## Homo sapiens DNAJC9 (DnaJ homolog subfamily C member 9) (entries 1 to 232 of 930)

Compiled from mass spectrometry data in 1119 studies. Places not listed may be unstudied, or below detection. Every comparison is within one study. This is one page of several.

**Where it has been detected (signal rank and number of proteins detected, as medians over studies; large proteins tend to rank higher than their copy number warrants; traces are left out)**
2-cell embryo: no. 200 of 6100 (1 study)
germinal vesicle oocytes: no. 240 of 6000 (1 study)
mammary xenograft tumor (Homo sapiens with Mus musculus): no. 330 of 8100 (1 study)
head and neck squamous cell carcinoma tumor: no. 430 of 9200 (1 study)
blastocyst: no. 380 of 5800 (1 study)
1321N1 cells: no. 540 of 11000 (1 study)
RC-K8 cells: no. 500 of 7800 (1 study)
telencephalic organoids: no. 440 of 5900 (1 study)
lymphoma cell lines: no. 640 of 9100 (1 study)
giant cell tumor of bone cells: no. 560 of 7000 (1 study)
MOLT-4 cells: no. 520 of 5600 (2 studies, 520 to 530)
T2 cells: no. 490 of 4700 (1 study)
oocytes: no. 320 of 1900 (1 study)
ventricular zone: no. 370 of 2600 (1 study)
ERα-CALUX cells: no. 530 of 4700 (1 study)
hematopoietic stem cells: no. 460 of 3500 (1 study)
CD8+ CAR-T cells: no. 640 of 6400 (1 study)
BeWo b30 cells: no. 520 of 4000 (1 study)
A1847 cells: no. 550 of 4400 (1 study)
mobilized peripheral blood CD34+ cells: no. 780 of 8300 (1 study)
SNU-423 cells: no. 690 of 6600 (1 study)
cancer cell lines: no. 730 of 6900 (2 studies, 520 to 940)
AC16 cells (Homo sapiens with Severe acute respiratory syndrome coronavirus 2): no. 580 of 4400 (1 study)
CHME3 cells: no. 540 of 3800 (1 study)
EBC-1 cells: no. 630 of 5000 (2 studies, 480 to 780)
CD4+CCR6+ T cells: no. 640 of 5000 (1 study)
skin-derived mast cells: no. 580 of 4100 (1 study)
HGEK-16 gingival keratinocytes (Homo sapiens with Aggregatibacter aphrophilus): no. 530 of 3300 (1 study)
leukemic stem/progenitor cells: no. 820 of 7800 (1 study)
RD cells (Homo sapiens with Enterovirus A71): no. 480 of 2600 (1 study)
MDA-MB-436 cells: no. 380 of 1600 (1 study)
HGEK-16 gingival keratinocytes: no. 530 of 3100 (1 study)
OVCAR-3 cells: no. 830 of 7300 (3 studies, 660 to 2700)
KM12L4a cells: no. 730 of 5600 (1 study)
double-positive cells: no. 740 of 5800 (1 study)
KG-1a cells: no. 760 of 6000 (1 study)
MRC-5 cells: no. 590 of 3500 (1 study)
KMS-34 cells: no. 690 of 4700 (1 study)
BLM cells: no. 890 of 7700 (1 study)
T-ALL cells: no. 710 of 4800 (2 studies, 630 to 780)
TIG-3 cells: no. 840 of 6700 (1 study)
mammary epithelial and breast cancer cell lines: no. 670 of 4300 (1 study)
HMC3 cells: no. 920 of 8100 (2 studies, 700 to 1100)
osteosarcoma cells: no. 860 of 7100 (1 study)
SET-2 cells: no. 800 of 5900 (1 study)
NALM-6 cells: no. 940 of 8100 (1 study)
IMR-90 cells: no. 900 of 7500 (1 study)
NB1 cells: no. 960 of 8300 (2 studies, 780 to 1100)
HGEK-16 gingival keratinocytes (Homo sapiens with Aggregatibacter aphrophilus with Aggregatibacter actinomycetemcomitans): no. 610 of 3300 (1 study)
HK-2 cells (Homo sapiens with Severe acute respiratory syndrome coronavirus 2): no. 700 of 4300 (1 study)
1BR3-hTERT cells: no. 910 of 7400 (1 study)
HGEK-16 gingival keratinocytes (Homo sapiens with Aggregatibacter actinomycetemcomitans): no. 610 of 3300 (1 study)
HEL cells: no. 790 of 5500 (1 study)
imBMEP-A cells: no. 630 of 3500 (1 study)
SNU-C5 cells (Homo sapiens with Escherichia coli): no. 1000 of 9100 (1 study)
embryoid bodies: no. 920 of 7200 (1 study)
prostate cancer cells: no. 910 of 7100 (3 studies, 700 to 2100)
SW1990 cells: no. 910 of 7000 (1 study)
SNU-C5 cells: no. 980 of 8000 (1 study)
neural progenitor cells: no. 890 of 6500 (4 studies, 460 to 970)
K562 cells: no. 850 of 5900 (23 studies, middle half 640 to 1100)
UT-7 cells: no. 850 of 5900 (1 study)
QBI-293 cells: no. 920 of 7000 (1 study)
stem cell-derived islets: no. 760 of 4700 (1 study)
A549 cells (Homo sapiens with Simian adenovirus Y25 with Severe acute respiratory syndrome coronavirus 2): no. 890 of 6400 (1 study)
Panc-1 cells: no. 830 of 5600 (8 studies, middle half 760 to 990)
TEX cells: no. 920 of 6800 (1 study)
Jurkat cells: no. 850 of 5600 (19 studies, middle half 690 to 1000)
ABC-1 cells: no. 660 of 3300 (1 study)
CCRF-CEM cells: no. 700 of 3600 (1 study)
bone marrow mesenchymal stem cells: no. 980 of 7100 (1 study)
AC16 cells: no. 940 of 6500 (2 studies, 840 to 1000)
LOUCY cells: no. 700 of 3600 (1 study)
AML blasts: no. 890 of 5800 (2 studies, 640 to 1100)
PC-3 cells: no. 900 of 5800 (10 studies, middle half 660 to 1300)
epithelial cells: no. 630 of 2900 (1 study)
luminal progenitor cells: no. 910 of 5800 (1 study)
outer foreskin: no. 290 of 600 (1 study)
UM-UC-3 cells: no. 760 of 4100 (2 studies, 650 to 880)
OVCAR-8 cells: no. 930 of 6000 (3 studies, 770 to 1300)
U1 cells (Homo sapiens with Human immunodeficiency virus 1): no. 970 of 6400 (1 study)
Flp-In 293 cells: no. 1100 of 7700 (1 study)
PC-3 and PC-3M cells: no. 620 of 2600 (1 study)
inner foreskin: no. 300 of 580 (1 study)
HPB-ALL cells: no. 700 of 3200 (1 study)
NB4 cells: no. 860 of 4900 (2 studies, 660 to 1100)
MAST109 cells: no. 1200 of 8700 (1 study)
HSB-2 cells: no. 720 of 3300 (1 study)
SH-SY5Y cells: no. 1000 of 7100 (16 studies, middle half 890 to 1400)
NCI-H1975 cells: no. 1100 of 7900 (1 study)
CD34+ bone marrow cells: no. 800 of 4100 (1 study)
brain organoids (Homo sapiens with Oropouche virus): no. 910 of 5200 (1 study)
synovial fibroblasts: no. 590 of 2200 (1 study)
OCI-Ly1 cells: no. 1100 of 7900 (1 study)
hESC-derived organoids: no. 1100 of 7200 (1 study)
HL-60 cells: no. 860 of 4600 (6 studies, 620 to 2000)
COR-L24 cells: no. 1200 of 8500 (1 study)
KBM-7 cells: no. 1100 of 7500 (1 study)
PEER cells: no. 750 of 3400 (1 study)
neural stem cells: no. 1200 of 8400 (2 studies, 790 to 1600)
SW480 cells: no. 1000 of 6500 (9 studies, middle half 930 to 1700)
memory T cells: no. 960 of 5500 (1 study)
SeAx cells: no. 760 of 3500 (1 study)
RPMI-8226 cells: no. 1000 of 6200 (2 studies, 730 to 1300)
A549 cells (Homo sapiens with Influenza B virus): no. 960 of 5300 (1 study)
NCI-H292 cells: no. 1000 of 6000 (1 study)
CD4+ T cells: no. 950 of 5200 (4 studies, 730 to 2200)
HEK293A cells: no. 880 of 4400 (1 study)
KG-1 cells: no. 1000 of 6000 (1 study)
SW480 and SW620 cells: no. 810 of 3700 (1 study)
peripheral blood AML blasts: no. 990 of 5500 (1 study)
ALL-SIL cells: no. 770 of 3300 (1 study)
SK-N-BE(2)-C cells: no. 920 of 4700 (1 study)
neurons: no. 1000 of 5800 (1 study)
MEL202 R625G-DEG cells: no. 1200 of 7900 (1 study)
HEL92.1.7 cells: no. 1000 of 5800 (1 study)
JeKo-1 cells: no. 1000 of 5500 (1 study)
SUP-T1 cells: no. 700 of 2700 (2 studies, 610 to 800)
regulatory T cells: no. 760 of 3100 (1 study)
HaCaT cells: no. 1000 of 5800 (5 studies, 880 to 2900)
iPSC-derived neuronal cells: no. 1200 of 7600 (1 study)
Mast97 cells: no. 1300 of 8700 (1 study)
SKOV3-IP1 cells: no. 1100 of 6300 (1 study)
HAP1 cells: no. 1200 of 7100 (11 studies, middle half 1000 to 1500)
BEAS-2B cells: no. 690 of 2500 (3 studies, 220 to 1200)
KM12SM cells: no. 1100 of 6700 (1 study)
MCF7 and T47D cells: no. 1200 of 7400 (1 study)
SK-MEL-147 cells: no. 1200 of 8000 (1 study)
A549-ACE2 cells (Homo sapiens with Severe acute respiratory syndrome-related coronavirus): no. 1000 of 5700 (1 study)
SQ20B cells: no. 790 of 3200 (1 study)
colon cancer cells: no. 1100 of 6100 (1 study)
cervical squamous cell carcinoma cells: no. 1100 of 6300 (1 study)
PANC-1 and stellate cell co-culture: no. 660 of 2200 (1 study)
U2OS cells: no. 990 of 5000 (19 studies, middle half 930 to 1100)
OECM-1 cells: no. 1200 of 6700 (1 study)
A549-hACE2 cells (Homo sapiens with Severe acute respiratory syndrome coronavirus 2): no. 1200 of 6700 (1 study)
HT-29 cells: no. 1200 of 7100 (6 studies, 950 to 1900)
GP2d cells: no. 1100 of 6200 (1 study)
hTERT RPE-1 cells: no. 1200 of 7100 (3 studies, 1100 to 1600)
A549-ACE2 cells (Homo sapiens with Severe acute respiratory syndrome coronavirus 2): no. 1100 of 5700 (3 studies, 990 to 1200)
JSQ-3 cells: no. 820 of 3300 (1 study)
Panc 10.05 cells: no. 1100 of 5500 (1 study)
HMEC-1 cells: no. 830 of 3300 (1 study)
A549 cells: no. 1100 of 6200 (30 studies, middle half 1000 to 1400)
HCT-15 cells: no. 1100 of 5900 (2 studies, 940 to 1300)
T cells: no. 880 of 3700 (7 studies, 500 to 1700)
peripheral blood mononuclear cells: no. 1100 of 5900 (5 studies, 700 to 2000)
A549-ACE2 cells: no. 1100 of 5700 (3 studies, 920 to 1300)
neuroblastoma cells: no. 760 of 2700 (2 studies, 670 to 850)
SW48 cells: no. 850 of 3400 (1 study)
MM.1S cells: no. 1100 of 5600 (8 studies, middle half 1100 to 1200)
NT2 cells: no. 1200 of 6100 (2 studies, 1000 to 1300)
naive T cells: no. 1100 of 5400 (1 study)
Ewing sarcoma xenograft tumors (Homo sapiens with Mus musculus): no. 1100 of 5600 (1 study)
dermal microvascular endothelial cells: no. 1200 of 6700 (2 studies, 1000 to 1400)
chorionic villus: no. 390 of 680 (1 study)
MDA-MB-231 cells: no. 1000 of 4500 (37 studies, middle half 840 to 1600)
DU145 cells: no. 1200 of 6200 (2 studies, 1100 to 1300)
A549-hACE2 cells: no. 1300 of 6700 (1 study)
SaOS-2 cells: no. 1100 of 5400 (2 studies, 460 to 1800)
293T cells (Homo sapiens with Severe acute respiratory syndrome coronavirus 2): no. 1300 of 7600 (1 study)
SW1463 cells: no. 1400 of 8600 (1 study)
A431 cells: no. 1200 of 6200 (4 studies, 590 to 2100)
WPMY-1 cells: no. 860 of 3100 (1 study)
SK-HEP-1 cells: no. 940 of 3600 (1 study)
LNCaP AI cells: no. 1300 of 6700 (1 study)
EA.hy926 cells: no. 1400 of 7900 (2 studies, 1200 to 1500)
PNT1A cells: no. 1100 of 5300 (1 study)
Ishikawa cells: no. 1100 of 5400 (2 studies, 840 to 1500)
22Rv1 cells: no. 1100 of 5100 (9 studies, middle half 830 to 1500)
peripheral blood leukemia cells: no. 1200 of 5600 (3 studies, 1200 to 1300)
HEK293T cells: no. 1200 of 5400 (44 studies, middle half 920 to 1500)
MDA-MB-468 cells: no. 1200 of 5600 (5 studies, 1100 to 2200)
KARPAS-45 cells: no. 910 of 3400 (1 study)
teratoma: no. 920 of 3400 (1 study)
143B cells: no. 1100 of 4500 (1 study)
HEK293 Flp-In cells: no. 1500 of 8400 (1 study)
HepAD38 cells: no. 1100 of 4400 (1 study)
bone marrow reticulocytes: no. 670 of 1700 (1 study)
Mono-Mac-6 cells: no. 1200 of 6000 (1 study)
BT-474 cells: no. 1200 of 5800 (4 studies, 360 to 3000)
ECRF24 cells: no. 930 of 3300 (1 study)
MOLT-16 cells: no. 940 of 3400 (1 study)
Caco-2 cells (Homo sapiens with Severe acute respiratory syndrome coronavirus 2): no. 1200 of 5100 (4 studies, 510 to 1700)
thymus: no. 900 of 3100 (1 study)
T24 cells: no. 1100 of 4400 (4 studies, 820 to 1400)
HLE-B3 cells: no. 1100 of 4600 (1 study)
OV81.2 cells: no. 1400 of 7200 (1 study)
CD34+ hematopoietic stem/progenitor cells: no. 1400 of 7000 (1 study)
SW620 cells: no. 1200 of 5000 (6 studies, 700 to 1500)
MV4-11 cells: no. 1300 of 6300 (6 studies, 1000 to 1900)
IGROV1 cells: no. 1200 of 5200 (1 study)
medulloblastoma: no. 1400 of 7700 (2 studies, 1400 to 1500)
HCT116 cells: no. 1200 of 5100 (34 studies, middle half 1000 to 1400)
KCNR cells: no. 1500 of 8700 (1 study)
HUVEC-CS cells: no. 1300 of 5900 (1 study)
MEG-01 cells: no. 1400 of 7300 (2 studies, 1200 to 1700)
A549 cells (Homo sapiens with Severe acute respiratory syndrome coronavirus 2): no. 1100 of 4100 (4 studies, 660 to 1300)
U-87 MG cells: no. 1400 of 7400 (3 studies, 1200 to 2100)
Merkel cell carcinoma xenograft tumor (Homo sapiens with Mus musculus): no. 1700 of 11000 (1 study)
Expi293F cells: no. 970 of 3400 (1 study)
SK-BR-3 cells: no. 1300 of 5600 (3 studies, 670 to 2300)
HEK293 cells: no. 1300 of 5900 (48 studies, middle half 1000 to 1600)
KM12C cells: no. 1400 of 6800 (1 study)
conventional CD4+ T cells: no. 920 of 3000 (1 study)
OE19 cells: no. 960 of 3200 (1 study)
skin tumor: no. 1400 of 6500 (1 study)
OCI-AML2 cells: no. 1200 of 5200 (2 studies, 1200 to 1300)
colorectal cancer organoids: no. 1300 of 6300 (2 studies, 1000 to 1700)
JHOC-5 cells: no. 1400 of 6900 (2 studies, 890 to 1900)
B-ALL cells: no. 730 of 1800 (1 study)
gastric cancer cell lines: no. 1500 of 7500 (1 study)
SK-N-BE(2) cells: no. 1400 of 6600 (2 studies)
AsPC-1 cells: no. 1100 of 4000 (3 studies, 860 to 2400)
medulloblastoma tumor: no. 1600 of 8300 (1 study)
embryonic stem cells: no. 1500 of 7200 (5 studies, 1200 to 2200)
SiHa cells (Homo sapiens with Human papillomavirus type 16): no. 1100 of 3900 (1 study)
low-density neutrophils: no. 980 of 3200 (1 study)
activated CD4+ T cells: no. 1000 of 3400 (1 study)
aortic smooth muscle cells: no. 1200 of 5300 (1 study)
DLD-1 cells: no. 1100 of 3800 (9 studies, middle half 980 to 1400)
MDA-MB-231-LM2 cells: no. 1300 of 5600 (1 study)
U937 cells: no. 1300 of 5400 (6 studies, 1100 to 1600)
cultured breast cell line: no. 1400 of 6900 (1 study)
myotubes: no. 1200 of 4800 (1 study)
A549 cells (Homo sapiens with Human adenovirus C serotype 5): no. 1300 of 5600 (1 study)
HFE145 cells: no. 840 of 2400 (1 study)
SK-N-SH cells (Homo sapiens with Severe acute respiratory syndrome coronavirus 2): no. 1200 of 4600 (1 study)
SK-N-BE(2) cells (Homo sapiens with Human alphaherpesvirus 3): no. 1300 of 5600 (1 study)
CD8+ T cells: no. 800 of 2100 (3 studies, 740 to 800)
MOLM-13 cells: no. 1300 of 5800 (3 studies, 540 to 1800)
neutrophils: no. 940 of 2900 (5 studies, 200 to 1300)